**Cpr65Au, Cuticular protein 65Au, isoform A, Drosophila melanogaster**

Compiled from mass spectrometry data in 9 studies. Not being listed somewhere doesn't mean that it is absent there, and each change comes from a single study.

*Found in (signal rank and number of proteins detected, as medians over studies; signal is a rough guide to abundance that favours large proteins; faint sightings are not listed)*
female reproductive tract	no. 55 of 1700 (1 study)
head	no. 430 of 5300 (3 studies, 400 to 580)
whole body	no. 560 of 3100 (3 studies, 520 to 1200)
prepupa	no. 3800 of 6900 (1 study)

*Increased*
POLγ exonuclease-deficient mtDNA mutator vs tamas wild-type control, in whole third instar Drosophila melanogaster larvae: 2.6-fold (n=4)

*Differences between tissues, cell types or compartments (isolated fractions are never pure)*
jump muscle vs flight muscle, in Drosophila melanogaster: 2.9-fold higher (n=2)